## Gallus gallus Hypoxanthine-guanine phosphoribosyltransferase (HPRT1)

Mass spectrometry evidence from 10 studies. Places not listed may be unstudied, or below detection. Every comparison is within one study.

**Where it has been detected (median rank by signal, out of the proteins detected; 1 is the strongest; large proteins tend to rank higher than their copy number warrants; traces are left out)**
- embryonic fibroblasts | #500 of 2300 (1 study)
- DF-1 cells (Gallus gallus with Infectious bursal disease virus) | #800 of 2900 (1 study)
- DF-1 cells | #860 of 2800 (1 study)
- DT40 cells | #1400 of 5100 (2 studies, 1200 to 1600)
- bursa of Fabricius (Gallus gallus with Reticuloendotheliosis virus) | #1900 of 5600 (1 study)
- brain | #2000 of 6300 (1 study)
- midbrain | #2100 of 5800 (1 study)
- chondrogenic micromass culture | #3000 of 5900 (1 study)
- liver | #3600 of 5300 (1 study)

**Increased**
- day 15 vs day 1 of chondrogenic culture, in chondrogenic micromass cultures from chicken embryonic limb bud chondroprogenitor cells: 6.9-fold (n=3)
- day 6 vs day 1 of chondrogenic culture, in chondrogenic micromass cultures from chicken embryonic limb bud chondroprogenitor cells: 1.8-fold (n=3)

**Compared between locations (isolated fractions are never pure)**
- migrasomes (collagen) vs cell body, in Gallus gallus embryo cells: 1.6-fold lower (n=3)
- migrasomes (trypsin) vs cell body, in Gallus gallus embryo cells: 1.8-fold lower (n=2)